## Metabolites identified in Pseudomonas aeruginosa PAO1 grown in artificial cystic fibrosis sputum medium with dialyzed mucin

Pseudomonas aeruginosa PAO1, a widely used reference strain, was cultured for 48 hours in SCFM2 artificial sputum medium containing dialyzed bovine submaxillary mucin, which mimics the nutritional setting of cystic fibrosis airways. Small molecules were measured by positive-mode C18 LC-MS/MS, and names were assigned by spectral library matching. Phenazines are redox-active pigments and virulence factors of this species, and alkyl-quinolones serve as its quorum-sensing signals.

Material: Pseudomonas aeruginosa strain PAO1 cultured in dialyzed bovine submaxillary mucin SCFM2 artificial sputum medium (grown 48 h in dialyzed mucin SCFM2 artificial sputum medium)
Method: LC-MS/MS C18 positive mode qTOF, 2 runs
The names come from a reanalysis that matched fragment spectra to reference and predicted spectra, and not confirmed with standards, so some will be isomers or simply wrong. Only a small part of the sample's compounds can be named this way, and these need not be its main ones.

HHQ [identified in 2 of 2 runs]
Phenazine-1-carboxamide [identified in 2 of 2 runs]
Pyocyanin [identified in 2 of 2 runs]

Two phenazines were matched, pyocyanin and phenazine-1-carboxamide, both of which derive from phenazine-1-carboxylic acid. The quorum-sensing molecule HHQ was also detected. These are characteristic products of the species, although the list is far from a full metabolome.